**Protein abundance in human ASC/TERT1 adipose-derived mesenchymal stem cells carrying an empty lentiviral vector [1-476 of 7144]**

ASC/TERT1 cells are adipose-derived mesenchymal stem cells from a female donor, immortalized with telomerase reverse transcriptase (TERT). This line carries an empty lentiviral vector and serves as the control for TLR10 overexpression. The cells were grown in standard growth medium, then kept without serum for the final day before whole-cell lysis.

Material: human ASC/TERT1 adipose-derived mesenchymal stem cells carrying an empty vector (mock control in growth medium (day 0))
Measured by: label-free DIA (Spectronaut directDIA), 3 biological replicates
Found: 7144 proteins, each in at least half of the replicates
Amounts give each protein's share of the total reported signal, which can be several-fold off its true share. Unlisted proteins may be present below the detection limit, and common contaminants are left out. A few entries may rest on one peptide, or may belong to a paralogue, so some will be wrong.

1. ACTG1 (Actin, cytoplasmic 2): 6%
2. VIM (Vimentin): 5.7%
3. TUBA1A (Tubulin alpha-1A chain): 1.7%
4. PKM (Pyruvate kinase PKM): 1.6%
5. LGALS1 (Galectin-1): 1.4%
6. MIF (Macrophage migration inhibitory factor): 1.2%
7. GAPDH (Glyceraldehyde-3-phosphate dehydrogenase): 1.2%
8. ANXA2 (Annexin A2): 1.1%
9. LDHA (L-lactate dehydrogenase A chain): 0.86%
10. H4C1 (Histone H4): 0.83%
11. H2AC6 (Histone H2A type 1-C): 0.82%
12. HSP90B1 (Endoplasmin): 0.81%
13. PPIA (Peptidyl-prolyl cis-trans isomerase A): 0.74%
14. TPI1 (Triosephosphate isomerase): 0.72%
15. EEF1A1 (Elongation factor 1-alpha 1): 0.71%
16. TUBB4B (Tubulin beta-4B chain): 0.66%
17. HSP90AA1 (Heat shock protein HSP 90-alpha): 0.64%
18. H1-2 (Histone H1.2): 0.62%
19. PGK1 (Phosphoglycerate kinase 1): 0.58%
20. LMNA (Prelamin-A/C): 0.54%
21. ANXA5 (Annexin A5): 0.53%
22. CALR (Calreticulin): 0.52%
23. TXN (Thioredoxin): 0.51%
24. MT1X (Metallothionein-1X): 0.49%
25. PFN1 (Profilin-1): 0.48%
26. ALDOA (Fructose-bisphosphate aldolase A): 0.47%
27. ENO1 (Alpha-enolase): 0.46%
28. PDIA3 (Protein disulfide-isomerase A3): 0.42%
29. MDH2 (Malate dehydrogenase, mitochondrial): 0.41%
30. H1-5 (Histone H1.5): 0.38%
31. HSP90AB1 (Heat shock protein HSP 90-beta): 0.37%
32. PRDX1 (Peroxiredoxin-1): 0.37%
33. TAGLN2 (Transgelin-2): 0.35%
34. YWHAZ (14-3-3 protein zeta/delta): 0.35%
35. HSPB1 (Heat shock protein beta-1): 0.35%
36. TMSB4X (Thymosin beta-4): 0.34%
37. P4HB (Protein disulfide-isomerase): 0.34%
38. HSPE1 (10 kDa heat shock protein, mitochondrial): 0.34%
39. PRDX6 (Peroxiredoxin-6): 0.32%
40. CALU (Calumenin): 0.31%
41. ACTN1 (Alpha-actinin-1): 0.31%
42. ANXA1 (Annexin A1): 0.31%
43. HSPA5 (Endoplasmic reticulum chaperone BiP): 0.31%
44. YWHAB (14-3-3 protein beta/alpha): 0.3%
45. YWHAE (14-3-3 protein epsilon): 0.3%
46. FLNA (Filamin-A): 0.29%
47. TPM4 (Tropomyosin alpha-4 chain): 0.29%
48. ATP5F1B (ATP synthase F(1) complex subunit beta, mitochondrial): 0.29%
49. HNRNPA2B1 (Heterogeneous nuclear ribonucleoproteins A2/B1): 0.27%
50. S100A11 (Protein S100-A11): 0.27%
51. TUBB (Tubulin beta chain): 0.24%
52. ATP5F1A (ATP synthase F(1) complex subunit alpha, mitochondrial): 0.24%
53. RPL27A (Large ribosomal subunit protein uL15): 0.23%
54. HNRNPK (Heterogeneous nuclear ribonucleoprotein K): 0.23%
55. PPIB (Peptidyl-prolyl cis-trans isomerase B): 0.23%
56. CNN3 (Calponin-3): 0.23%
57. RAN (GTP-binding nuclear protein Ran): 0.22%
58. RCN3 (Reticulocalbin-3): 0.22%
59. PDIA6 (Protein disulfide-isomerase A6): 0.21%
60. EIF4A1 (Eukaryotic initiation factor 4A-I): 0.21%
61. NCL (Nucleolin): 0.21%
62. EEF2 (Elongation factor 2): 0.21%
63. MYH9 (Myosin-9): 0.2%
64. UBA52 (Ubiquitin-ribosomal protein eL40 fusion protein): 0.2%
65. RPL6 (Large ribosomal subunit protein eL6): 0.2%
66. LDHB (L-lactate dehydrogenase B chain): 0.2%
67. CLIC1 (Chloride intracellular channel protein 1): 0.19%
68. RPL13 (Large ribosomal subunit protein eL13): 0.19%
69. RPSA (Small ribosomal subunit protein uS2): 0.19%
70. RPL30 (Large ribosomal subunit protein eL30): 0.18%
71. RPS6 (Small ribosomal subunit protein eS6): 0.18%
72. P4HA1 (Prolyl 4-hydroxylase subunit alpha-1): 0.18%
73. HNRNPA1 (Heterogeneous nuclear ribonucleoprotein A1): 0.18%
74. CLTC (Clathrin heavy chain 1): 0.18%
75. ANXA6 (Annexin A6): 0.18%
76. RACK1 (Small ribosomal subunit protein RACK1): 0.18%
77. RDX (Radixin): 0.18%
78. RPS25 (Small ribosomal subunit protein eS25): 0.18%
79. HSPA8 (Heat shock cognate 71 kDa protein): 0.17%
80. FLNB (Filamin-B): 0.17%
81. RPS3 (Small ribosomal subunit protein uS3): 0.17%
82. NME2 (Nucleoside diphosphate kinase B): 0.17%
83. RNH1 (Ribonuclease inhibitor): 0.17%
84. ARHGDIA (Rho GDP-dissociation inhibitor 1): 0.17%
85. GSN (Gelsolin): 0.16%
86. MSN (Moesin): 0.16%
87. PCBP2 (Poly(rC)-binding protein 2): 0.16%
88. SH3BGRL3 (SH3 domain-binding glutamic acid-rich-like protein 3): 0.16%
89. HSPA9 (Stress-70 protein, mitochondrial): 0.16%
90. RPL22 (Large ribosomal subunit protein eL22): 0.16%
91. HSPD1 (60 kDa heat shock protein, mitochondrial): 0.16%
92. CFL1 (Cofilin-1): 0.16%
93. CALD1 (Caldesmon): 0.15%
94. RPL18 (Large ribosomal subunit protein eL18): 0.15%
95. PABPC1 (Polyadenylate-binding protein 1): 0.15%
96. COL1A1 (Collagen alpha-1(I) chain): 0.15%
97. RPS16 (Small ribosomal subunit protein uS9): 0.14%
98. PRKCSH (Glucosidase 2 subunit beta): 0.14%
99. RPS8 (Small ribosomal subunit protein eS8): 0.14%
100. YWHAQ (14-3-3 protein theta): 0.14%
101. CALM1/CALM2/CALM3 (Calmodulin-1): 0.14%
102. WDR1 (WD repeat-containing protein 1): 0.14%
103. FN1 (Fibronectin): 0.14%
104. EEF1G (Elongation factor 1-gamma): 0.14%
105. COL1A2 (Collagen alpha-2(I) chain): 0.14%
106. FSCN1 (Fascin): 0.14%
107. RPLP2 (Large ribosomal subunit protein P2): 0.13%
108. GDI2 (Rab GDP dissociation inhibitor beta): 0.13%
109. ANPEP (Aminopeptidase N): 0.13%
110. RPL7A (Large ribosomal subunit protein eL8): 0.13%
111. RPL15 (Large ribosomal subunit protein eL15): 0.13%
112. MYL6 (Myosin light polypeptide 6): 0.13%
113. RPLP0 (Large ribosomal subunit protein uL10): 0.13%
114. CAP1 (Adenylyl cyclase-associated protein 1): 0.13%
115. RPS18 (Small ribosomal subunit protein uS13): 0.13%
116. RPL12 (Large ribosomal subunit protein uL11): 0.13%
117. H3C15 (Histone H3.2): 0.12%
118. G6PD (Glucose-6-phosphate 1-dehydrogenase): 0.12%
119. RPS2 (Small ribosomal subunit protein uS5): 0.12%
120. STMN1 (Stathmin): 0.12%
121. EEF1D (Elongation factor 1-delta): 0.12%
122. RPL14 (Large ribosomal subunit protein eL14): 0.12%
123. GSTO1 (Glutathione S-transferase omega-1): 0.12%
124. PLEC (Plectin): 0.12%
125. TGM2 (Protein-glutamine gamma-glutamyltransferase 2): 0.12%
126. TPM2 (Tropomyosin beta chain): 0.12%
127. RPL26 (Large ribosomal subunit protein uL24): 0.12%
128. ACTN4 (Alpha-actinin-4): 0.12%
129. CTSB (Cathepsin B): 0.12%
130. FKBP10 (Peptidyl-prolyl cis-trans isomerase FKBP10): 0.12%
131. TXNDC5 (Thioredoxin domain-containing protein 5): 0.12%
132. PHGDH (D-3-phosphoglycerate dehydrogenase): 0.12%
133. HNRNPU (Heterogeneous nuclear ribonucleoprotein U): 0.11%
134. PGAM1 (Phosphoglycerate mutase 1): 0.11%
135. CCT3 (T-complex protein 1 subunit gamma): 0.11%
136. PLS3 (Plastin-3): 0.11%
137. VDAC1 (Non-selective voltage-gated ion channel VDAC1): 0.11%
138. H2BC17/H2BC3/H2BC5/… (Histone H2B type 1-O): 0.11%
139. CCT8 (T-complex protein 1 subunit theta): 0.11%
140. LASP1 (LIM and SH3 domain protein 1): 0.11%
141. EEF1B2 (Elongation factor 1-beta): 0.11%
142. ALDH1A1 (Aldehyde dehydrogenase 1A1): 0.11%
143. ARPC4 (Actin-related protein 2/3 complex subunit 4): 0.11%
144. HSPA1A/HSPA1B (Heat shock 70 kDa protein 1A): 0.11%
145. RCN1 (Reticulocalbin-1): 0.11%
146. GSTP1 (Glutathione S-transferase P): 0.11%
147. VCL (Vinculin): 0.11%
148. ACTR3 (Actin-related protein 3): 0.11%
149. CSTB (Cystatin-B): 0.11%
150. TLN1 (Talin-1): 0.11%
151. RPS12 (Small ribosomal subunit protein eS12): 0.11%
152. MAP4 (Microtubule-associated protein 4): 0.11%
153. DDX5 (Probable ATP-dependent RNA helicase DDX5): 0.1%
154. HNRNPC (Heterogeneous nuclear ribonucleoproteins C1/C2): 0.1%
155. SRSF3 (Serine/arginine-rich splicing factor 3): 0.1%
156. EIF5A (Eukaryotic translation initiation factor 5A-1): 0.1%
157. AHNAK (Neuroblast differentiation-associated protein AHNAK): 0.1%
158. CAPZA2 (F-actin-capping protein subunit alpha-2): 0.1%
159. PRDX3 (Thioredoxin-dependent peroxide reductase, mitochondrial): 0.1%
160. RPN1 (Dolichyl-diphosphooligosaccharide--protein glycosyltransferase subunit 1): 0.1%
161. DDOST (Dolichyl-diphosphooligosaccharide--protein glycosyltransferase 48 kDa subunit): 0.1%
162. TALDO1 (Transaldolase): 0.1%
163. UBA1 (Ubiquitin-like modifier-activating enzyme 1): 0.1%
164. PHB1 (Prohibitin 1): 0.099%
165. PSAP (Prosaposin): 0.098%
166. MYL6B (Myosin light chain 6B): 0.097%
167. FASN (Fatty acid synthase): 0.094%
168. IFIT2 (Interferon-induced protein with tetratricopeptide repeats 2): 0.094%
169. PHB2 (Prohibitin-2): 0.094%
170. VDAC2 (Non-selective voltage-gated ion channel VDAC2): 0.093%
171. ANXA4 (Annexin A4): 0.093%
172. PSME1 (Proteasome activator complex subunit 1): 0.093%
173. GLUD1 (Glutamate dehydrogenase 1, mitochondrial): 0.092%
174. CCT6A (T-complex protein 1 subunit zeta): 0.092%
175. CKAP4 (Cytoskeleton-associated protein 4): 0.092%
176. NPM1 (Nucleophosmin): 0.092%
177. RPS20 (Small ribosomal subunit protein uS10): 0.091%
178. MDH1 (Malate dehydrogenase, cytoplasmic): 0.09%
179. SOD2 (Superoxide dismutase [Mn], mitochondrial): 0.09%
180. RPS19 (Small ribosomal subunit protein eS19): 0.089%
181. RPL11 (Large ribosomal subunit protein uL5): 0.089%
182. RPL9 (Large ribosomal subunit protein uL6): 0.088%
183. GNB2 (Guanine nucleotide-binding protein G(I)/G(S)/G(T) subunit beta-2): 0.087%
184. PRDX5 (Peroxiredoxin-5, mitochondrial): 0.086%
185. AHCY (Adenosylhomocysteinase): 0.086%
186. UGP2 (UTP--glucose-1-phosphate uridylyltransferase): 0.086%
187. RPL8 (Large ribosomal subunit protein uL2): 0.085%
188. S100A13 (Protein S100-A13): 0.085%
189. PLOD2 (Procollagen-lysine,2-oxoglutarate 5-dioxygenase 2): 0.084%
190. TUFM (Elongation factor Tu, mitochondrial): 0.084%
191. PDIA4 (Protein disulfide-isomerase A4): 0.084%
192. TUBB6 (Tubulin beta-6 chain): 0.083%
193. COL2A1 (Collagen alpha-1(II) chain): 0.083%
194. HNRNPM (Heterogeneous nuclear ribonucleoprotein M): 0.082%
195. RPL3 (Large ribosomal subunit protein uL3): 0.082%
196. SERPINH1 (Serpin H1): 0.082%
197. HSPA4 (Heat shock 70 kDa protein 4): 0.082%
198. KHDRBS1 (KH domain-containing, RNA-binding, signal transduction-associated protein 1): 0.082%
199. GANAB (Neutral alpha-glucosidase AB): 0.081%
200. DPYSL2 (Dihydropyrimidinase-related protein 2): 0.08%
201. PPP2R1A (Serine/threonine-protein phosphatase 2A 65 kDa regulatory subunit A alpha isoform): 0.08%
202. SND1 (Staphylococcal nuclease domain-containing protein 1): 0.079%
203. H1-4 (Histone H1.4): 0.078%
204. HNRNPR (Heterogeneous nuclear ribonucleoprotein R): 0.078%
205. MARCKS (Myristoylated alanine-rich C-kinase substrate): 0.076%
206. PSMA7 (Proteasome subunit alpha type-7): 0.076%
207. RPS9 (Small ribosomal subunit protein uS4): 0.076%
208. PSMA6 (Proteasome subunit alpha type-6): 0.075%
209. CAPZB (F-actin-capping protein subunit beta): 0.075%
210. DECR1 (2,4-dienoyl-CoA reductase [(3E)-enoyl-CoA-producing], mitochondrial): 0.074%
211. FKBP9 (Peptidyl-prolyl cis-trans isomerase FKBP9): 0.073%
212. PLIN3 (Perilipin-3): 0.073%
213. HLA-A (HLA class I histocompatibility antigen, A alpha chain): 0.072%
214. PAICS (Bifunctional phosphoribosylaminoimidazole carboxylase/phosphoribosylaminoimidazole succinocarboxamide synthetase): 0.072%
215. TKT (Transketolase): 0.072%
216. VCP (Transitional endoplasmic reticulum ATPase): 0.072%
217. PRDX4 (Peroxiredoxin-4): 0.072%
218. PCBP1 (Poly(rC)-binding protein 1): 0.072%
219. MVP (Major vault protein): 0.072%
220. MMP14 (Matrix metalloproteinase-14): 0.071%
221. PTGES3 (Prostaglandin E synthase 3): 0.071%
222. ARPC5 (Actin-related protein 2/3 complex subunit 5): 0.071%
223. MYL12B/MYL12A (Myosin regulatory light chain 12B): 0.071%
224. HSP90AB3P (Putative heat shock protein HSP 90-beta-3): 0.07%
225. ILF3 (Interleukin enhancer-binding factor 3): 0.07%
226. COL6A3 (Collagen alpha-3(VI) chain): 0.07%
227. FABP5 (Fatty acid-binding protein 5): 0.07%
228. TCP1 (T-complex protein 1 subunit alpha): 0.069%
229. RPS17 (Small ribosomal subunit protein eS17): 0.069%
230. TPD52L2 (Tumor protein D54): 0.068%
231. RPL18A (Large ribosomal subunit protein eL20): 0.068%
232. ACLY (ATP-citrate synthase): 0.067%
233. RPL17 (Large ribosomal subunit protein uL22): 0.067%
234. HDLBP (Vigilin): 0.067%
235. RPL7 (Large ribosomal subunit protein uL30): 0.066%
236. SFPQ (Splicing factor, proline- and glutamine-rich): 0.066%
237. SRM (Spermidine synthase): 0.066%
238. KPNB1 (Importin subunit beta-1): 0.065%
239. ERH (Enhancer of rudimentary homolog): 0.065%
240. COL3A1 (Collagen alpha-1(III) chain): 0.065%
241. RPL10A (Large ribosomal subunit protein uL1): 0.064%
242. SHMT2 (Serine hydroxymethyltransferase, mitochondrial): 0.064%
243. CCT7 (T-complex protein 1 subunit eta): 0.063%
244. KHSRP (Far upstream element-binding protein 2): 0.063%
245. XRCC5 (X-ray repair cross-complementing protein 5): 0.063%
246. RPS27 (Small ribosomal subunit protein eS27): 0.063%
247. HDGF (Hepatoma-derived growth factor): 0.063%
248. PARK7 (Parkinson disease protein 7): 0.062%
249. RPS15A (Small ribosomal subunit protein uS8): 0.062%
250. PFN2 (Profilin-2): 0.062%
251. COPB2 (Coatomer subunit beta'): 0.062%
252. PGD (6-phosphogluconate dehydrogenase, decarboxylating): 0.062%
253. RPS11 (Small ribosomal subunit protein uS17): 0.061%
254. YWHAG (14-3-3 protein gamma): 0.061%
255. FKBP1A (Peptidyl-prolyl cis-trans isomerase FKBP1A): 0.061%
256. IDH1 (Isocitrate dehydrogenase [NADP] cytoplasmic): 0.061%
257. RPS3A (Small ribosomal subunit protein eS1): 0.061%
258. MYL9 (Myosin regulatory light polypeptide 9): 0.061%
259. PA2G4 (Proliferation-associated protein 2G4): 0.061%
260. CDK19 (Cyclin-dependent kinase 19): 0.06%
261. GSR (Glutathione reductase, mitochondrial): 0.06%
262. RPL35A (Large ribosomal subunit protein eL33): 0.06%
263. ATIC (Bifunctional purine biosynthesis protein ATIC): 0.06%
264. RPL28 (Large ribosomal subunit protein eL28): 0.06%
265. PDLIM7 (PDZ and LIM domain protein 7): 0.06%
266. PPP1CA (Serine/threonine-protein phosphatase PP1-alpha catalytic subunit): 0.059%
267. RPL34 (Large ribosomal subunit protein eL34): 0.059%
268. ACAT1 (Acetyl-CoA acetyltransferase, mitochondrial): 0.059%
269. PFKP (ATP-dependent 6-phosphofructokinase, platelet type): 0.058%
270. PLP2 (Proteolipid protein 2): 0.058%
271. NONO (Non-POU domain-containing octamer-binding protein): 0.058%
272. RPL36 (Large ribosomal subunit protein eL36): 0.058%
273. HNRNPA3 (Heterogeneous nuclear ribonucleoprotein A3): 0.058%
274. MYDGF (Myeloid-derived growth factor): 0.057%
275. CAVIN1 (Caveolae-associated protein 1): 0.057%
276. CAPNS1 (Calpain small subunit 1): 0.057%
277. SET (Protein SET): 0.057%
278. RUVBL2 (RuvB-like 2): 0.057%
279. SEPTIN9 (Septin-9): 0.057%
280. FUBP1 (Far upstream element-binding protein 1): 0.057%
281. HLA-F (HLA class I histocompatibility antigen, alpha chain F): 0.057%
282. RPS21 (Small ribosomal subunit protein eS21): 0.056%
283. RPS10 (Small ribosomal subunit protein eS10): 0.056%
284. LMAN2 (Vesicular integral-membrane protein VIP36): 0.056%
285. RPP38 (Ribonuclease P protein subunit p38): 0.056%
286. PTMS (Parathymosin): 0.055%
287. RHOC (Rho-related GTP-binding protein RhoC): 0.055%
288. RPL10 (Large ribosomal subunit protein uL16): 0.055%
289. RPS4X (Small ribosomal subunit protein eS4, X isoform): 0.055%
290. MYOF (Myoferlin): 0.055%
291. RANBP1 (Ran-specific GTPase-activating protein): 0.054%
292. SNRPD2 (Small nuclear ribonucleoprotein Sm D2): 0.054%
293. ARPC3 (Actin-related protein 2/3 complex subunit 3): 0.054%
294. MT2A (Metallothionein-2): 0.054%
295. PDCD6IP (Programmed cell death 6-interacting protein): 0.054%
296. XRCC6 (X-ray repair cross-complementing protein 6): 0.053%
297. DBI (Acyl-CoA-binding protein): 0.053%
298. RUVBL1 (RuvB-like 1): 0.053%
299. RPL5 (Large ribosomal subunit protein uL18): 0.053%
300. SUB1 (Activated RNA polymerase II transcriptional coactivator p15): 0.053%
301. APMAP (Adipocyte plasma membrane-associated protein): 0.053%
302. EIF4H (Eukaryotic translation initiation factor 4H): 0.053%
303. NME1 (Nucleoside diphosphate kinase A): 0.052%
304. IQGAP1 (Ras GTPase-activating-like protein IQGAP1): 0.052%
305. TPM3 (Tropomyosin alpha-3 chain): 0.052%
306. LMNB1 (Lamin-B1): 0.052%
307. PSMA4 (Proteasome subunit alpha type-4): 0.052%
308. RPL23 (Large ribosomal subunit protein uL14): 0.052%
309. TMSB10 (Thymosin beta-10): 0.052%
310. NUTF2 (Nuclear transport factor 2): 0.052%
311. COPA (Coatomer subunit alpha): 0.052%
312. SEPTIN11 (Septin-11): 0.051%
313. MTHFD1 (C-1-tetrahydrofolate synthase, cytoplasmic): 0.051%
314. CCT4 (T-complex protein 1 subunit delta): 0.051%
315. PYGM (Glycogen phosphorylase, muscle form): 0.051%
316. ENO2 (Gamma-enolase): 0.051%
317. DPYSL3 (Dihydropyrimidinase-related protein 3): 0.051%
318. RBMX (RNA-binding motif protein, X chromosome): 0.051%
319. UGDH (UDP-glucose 6-dehydrogenase): 0.051%
320. HNRNPH1 (Heterogeneous nuclear ribonucleoprotein H): 0.051%
321. DYRK4 (Dual specificity tyrosine-phosphorylation-regulated kinase 4): 0.05%
322. SEPTIN2 (Septin-2): 0.05%
323. ITGB1 (Integrin beta-1): 0.05%
324. ACSL1 (Long-chain-fatty-acid--CoA ligase 1): 0.05%
325. MX1 (Interferon-induced GTP-binding protein Mx1): 0.05%
326. ACTR2 (Actin-related protein 2): 0.05%
327. MME (Neprilysin): 0.05%
328. CCT2 (T-complex protein 1 subunit beta): 0.049%
329. GPNMB (Transmembrane glycoprotein NMB): 0.049%
330. AK2 (Adenylate kinase 2, mitochondrial): 0.049%
331. ATP1A1 (Sodium/potassium-transporting ATPase subunit alpha-1): 0.049%
332. CTSD (Cathepsin D): 0.049%
333. S100A6 (Protein S100-A6): 0.049%
334. HADHA (Trifunctional enzyme subunit alpha, mitochondrial): 0.049%
335. ANXA11 (Annexin A11): 0.049%
336. CS (Citrate synthase, mitochondrial): 0.049%
337. HADHB (Trifunctional enzyme subunit beta, mitochondrial): 0.049%
338. CD59 (CD59 glycoprotein): 0.048%
339. CLIC4 (Chloride intracellular channel protein 4): 0.048%
340. MANF (Mesencephalic astrocyte-derived neurotrophic factor): 0.048%
341. PGLS (6-phosphogluconolactonase): 0.048%
342. HNRNPL (Heterogeneous nuclear ribonucleoprotein L): 0.048%
343. P4HA2 (Prolyl 4-hydroxylase subunit alpha-2): 0.048%
344. COX5B (Cytochrome c oxidase subunit 5B, mitochondrial): 0.048%
345. RAB11B (Ras-related protein Rab-11B): 0.047%
346. RAP1B (Ras-related protein Rap-1b): 0.047%
347. SEC31A (Protein transport protein Sec31A): 0.047%
348. SEC23A (Protein transport protein Sec23A): 0.047%
349. COPG1 (Coatomer subunit gamma-1): 0.047%
350. GPX1 (Glutathione peroxidase 1): 0.047%
351. ALDOC (Fructose-bisphosphate aldolase C): 0.047%
352. RRBP1 (Ribosome-binding protein 1): 0.047%
353. SYNCRIP (Heterogeneous nuclear ribonucleoprotein Q): 0.046%
354. UBE2V1 (Ubiquitin-conjugating enzyme E2 variant 1): 0.046%
355. LAMP1 (Lysosome-associated membrane glycoprotein 1): 0.046%
356. ADH5 (Alcohol dehydrogenase class-3): 0.046%
357. COTL1 (Coactosin-like protein): 0.045%
358. AARS1 (Alanine--tRNA ligase, cytoplasmic): 0.045%
359. HEXB (Beta-hexosaminidase subunit beta): 0.045%
360. TBCA (Tubulin-specific chaperone A): 0.045%
361. CNN2 (Calponin-2): 0.045%
362. DLST (Dihydrolipoyllysine-residue succinyltransferase component of 2-oxoglutarate dehydrogenase complex, mitochondrial): 0.045%
363. CORO1C (Coronin-1C): 0.045%
364. AP1B1 (AP-1 complex subunit beta-1): 0.045%
365. FLNC (Filamin-C): 0.045%
366. DYNC1H1 (Cytoplasmic dynein 1 heavy chain 1): 0.045%
367. NAV1 (Neuron navigator 1): 0.045%
368. IARS1 (Isoleucine--tRNA ligase, cytoplasmic): 0.045%
369. FKBP5 (Peptidyl-prolyl cis-trans isomerase FKBP5): 0.044%
370. ETFA (Electron transfer flavoprotein subunit alpha, mitochondrial): 0.044%
371. RPS24 (Small ribosomal subunit protein eS24): 0.044%
372. PSMA5 (Proteasome subunit alpha type-5): 0.044%
373. PABPC4 (Polyadenylate-binding protein 4): 0.044%
374. CAPZA1 (F-actin-capping protein subunit alpha-1): 0.044%
375. CBR1 (Carbonyl reductase [NADPH] 1): 0.043%
376. CRTAP (Cartilage-associated protein): 0.043%
377. CAST (Calpastatin): 0.043%
378. GLO1 (Lactoylglutathione lyase): 0.043%
379. TMED10 (Transmembrane emp24 domain-containing protein 10): 0.043%
380. CAPN2 (Calpain-2 catalytic subunit): 0.043%
381. MYO1C (Unconventional myosin-Ic): 0.043%
382. USO1 (General vesicular transport factor p115): 0.043%
383. IMPDH2 (Inosine-5'-monophosphate dehydrogenase 2): 0.042%
384. GARS1 (Glycine--tRNA ligase): 0.042%
385. EIF3C (Eukaryotic translation initiation factor 3 subunit C): 0.042%
386. ARCN1 (Coatomer subunit delta): 0.042%
387. YARS1 (Tyrosine--tRNA ligase, cytoplasmic): 0.042%
388. COLGALT1 (Procollagen galactosyltransferase 1): 0.042%
389. HSPH1 (Heat shock protein 105 kDa): 0.042%
390. STIP1 (Stress-induced-phosphoprotein 1): 0.042%
391. GPI (Glucose-6-phosphate isomerase): 0.042%
392. COX7A2 (Cytochrome c oxidase subunit 7A2, mitochondrial): 0.042%
393. LMAN1 (Protein ERGIC-53): 0.042%
394. EHD4 (EH domain-containing protein 4): 0.042%
395. SRP9 (Signal recognition particle 9 kDa protein): 0.041%
396. LGALS3 (Galectin-3): 0.041%
397. PALLD (Palladin): 0.041%
398. CACYBP (Calcyclin-binding protein): 0.041%
399. PAFAH1B2 (Platelet-activating factor acetylhydrolase IB subunit alpha2): 0.041%
400. COL6A1 (Collagen alpha-1(VI) chain): 0.041%
401. COL6A2 (Collagen alpha-2(VI) chain): 0.041%
402. ETF1 (Eukaryotic peptide chain release factor subunit 1): 0.041%
403. CAV1 (Caveolin-1): 0.041%
404. RPL37A (Large ribosomal subunit protein eL43): 0.041%
405. PYGB (Glycogen phosphorylase, brain form): 0.04%
406. TUBB2A (Tubulin beta-2A chain): 0.04%
407. FKBP4 (Peptidyl-prolyl cis-trans isomerase FKBP4): 0.04%
408. UBE2N (Ubiquitin-conjugating enzyme E2 N): 0.04%
409. RPL4 (Large ribosomal subunit protein uL4): 0.04%
410. ALDH9A1 (4-trimethylaminobutyraldehyde dehydrogenase): 0.039%
411. CTTN (Src substrate cortactin): 0.039%
412. GOT2 (Aspartate aminotransferase, mitochondrial): 0.039%
413. PEBP1 (Phosphatidylethanolamine-binding protein 1): 0.039%
414. SSBP1 (Single-stranded DNA-binding protein, mitochondrial): 0.039%
415. PSMC1 (26S proteasome regulatory subunit 4): 0.038%
416. ERO1A (ERO1-like protein alpha): 0.038%
417. PDLIM1 (PDZ and LIM domain protein 1): 0.038%
418. FKBP2 (Peptidyl-prolyl cis-trans isomerase FKBP2): 0.038%
419. DYNC1I2 (Cytoplasmic dynein 1 intermediate chain 2): 0.038%
420. RPS13 (Small ribosomal subunit protein uS15): 0.038%
421. PSMD13 (26S proteasome non-ATPase regulatory subunit 13): 0.038%
422. RPS28 (Small ribosomal subunit protein eS28): 0.038%
423. HMGA1 (High mobility group protein HMG-I/HMG-Y): 0.038%
424. HNRNPAB (Heterogeneous nuclear ribonucleoprotein A/B): 0.038%
425. EIF3F (Eukaryotic translation initiation factor 3 subunit F): 0.038%
426. PEA15 (Astrocytic phosphoprotein PEA-15): 0.037%
427. LMNB2 (Lamin-B2): 0.037%
428. DDX39B (Spliceosome RNA helicase DDX39B): 0.037%
429. PTMA (Prothymosin alpha): 0.037%
430. DDX39A (ATP-dependent RNA helicase DDX39A): 0.037%
431. PSMB6 (Proteasome subunit beta type-6): 0.037%
432. RAB7A (Ras-related protein Rab-7a): 0.037%
433. PGM1 (Phosphoglucomutase-1): 0.037%
434. CDC37 (Hsp90 co-chaperone Cdc37): 0.037%
435. PSMC2 (26S proteasome regulatory subunit 7): 0.037%
436. H6PD (GDH/6PGL endoplasmic bifunctional protein): 0.037%
437. TAF15 (TATA-binding protein-associated factor 2N): 0.037%
438. RAB5B (Ras-related protein Rab-5B): 0.037%
439. EIF2S1 (Eukaryotic translation initiation factor 2 subunit 1): 0.037%
440. HNRNPD (Heterogeneous nuclear ribonucleoprotein D0): 0.037%
441. PSMB7 (Proteasome subunit beta type-7): 0.036%
442. IGF2BP2 (Insulin-like growth factor 2 mRNA-binding protein 2): 0.036%
443. NACA (Nascent polypeptide-associated complex subunit alpha, muscle-specific form): 0.036%
444. CAPN1 (Calpain-1 catalytic subunit): 0.036%
445. SEC13 (Protein SEC13 homolog): 0.036%
446. ARF1 (ADP-ribosylation factor 1): 0.036%
447. GBE1 (1,4-alpha-glucan-branching enzyme): 0.036%
448. CPNE3 (Copine-3): 0.036%
449. ETFB (Electron transfer flavoprotein subunit beta): 0.036%
450. IPO5 (Importin-5): 0.036%
451. EEA1 (Early endosome antigen 1): 0.036%
452. PAFAH1B1 (Platelet-activating factor acetylhydrolase IB subunit beta): 0.036%
453. GLOD4 (Glyoxalase domain-containing protein 4): 0.036%
454. ALDH7A1 (Alpha-aminoadipic semialdehyde dehydrogenase): 0.035%
455. EIF3B (Eukaryotic translation initiation factor 3 subunit B): 0.035%
456. ANP32A (Acidic leucine-rich nuclear phosphoprotein 32 family member A): 0.035%
457. CTHRC1 (Collagen triple helix repeat-containing protein 1): 0.035%
458. S100A10 (Protein S100-A10): 0.035%
459. PSMD4 (26S proteasome non-ATPase regulatory subunit 4): 0.035%
460. SSB (Lupus La protein): 0.035%
461. DNAH17 (Dynein axonemal heavy chain 17): 0.034%
462. RPN2 (Dolichyl-diphosphooligosaccharide--protein glycosyltransferase subunit 2): 0.034%
463. ARPC1B (Actin-related protein 2/3 complex subunit 1B): 0.034%
464. KIF5B (Kinesin-1 heavy chain): 0.034%
465. FAM114A1 (Protein NOXP20): 0.034%
466. PTBP1 (Polypyrimidine tract-binding protein 1): 0.034%
467. DDB1 (DNA damage-binding protein 1): 0.034%
468. ZYX (Zyxin): 0.034%
469. ASPH (Aspartyl/asparaginyl beta-hydroxylase): 0.034%
470. NT5E (5'-nucleotidase): 0.034%
471. OLA1 (Obg-like ATPase 1): 0.034%
472. U2AF2 (Splicing factor U2AF 65 kDa subunit): 0.033%
473. MAP1B (Microtubule-associated protein 1B): 0.033%
474. EIF4G1 (Eukaryotic translation initiation factor 4 gamma 1): 0.033%
475. PRKDC (DNA-dependent protein kinase catalytic subunit): 0.033%
476. UBE2L3 (Ubiquitin-conjugating enzyme E2 L3): 0.033%

Cytoskeletal proteins dominate the top of the list, led by cytoplasmic actin and vimentin, the intermediate filament typical of mesenchymal cells. Glycolytic enzymes (PKM, GAPDH, LDHA, TPI1, PGK1) and ER chaperones (endoplasmin, calreticulin, BiP) follow, as expected for proliferating cultured stromal cells.